# NUDT4 Nudix (Nucleoside diphosphate linked moiety X)-type motif 4, Bos taurus

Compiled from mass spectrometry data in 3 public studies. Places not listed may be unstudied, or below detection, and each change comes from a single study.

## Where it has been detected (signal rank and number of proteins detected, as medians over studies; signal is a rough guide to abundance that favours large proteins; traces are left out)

  myoblasts; #1400 of 4800 (1 study)
  submandibular gland; #1400 of 3100 (1 study)
  kidney; #3000 of 5200 (1 study)